Title: CHLRE_01g055453v5 (ACT domain-containing protein), Chlamydomonas reinhardtii

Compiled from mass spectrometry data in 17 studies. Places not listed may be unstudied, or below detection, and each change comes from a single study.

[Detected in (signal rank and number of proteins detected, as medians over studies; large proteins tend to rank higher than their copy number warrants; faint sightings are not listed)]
cultured cells | rank 490 of 2400 (14 studies, middle half 460 to 570)

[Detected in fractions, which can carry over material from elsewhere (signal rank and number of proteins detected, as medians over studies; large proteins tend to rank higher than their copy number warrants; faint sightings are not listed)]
cilia | rank 82 of 1100 (1 study)
cultured cells, membranes | rank 240 of 1800 (1 study)
cultured cells, thylakoids | rank 470 of 2200 (1 study)

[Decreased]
Chlamydomonas reinhardtii CC-4349 cells grown photoautotrophically | very low CO2 (24 h) vs high CO2, in wild type | 1.5× (n=6)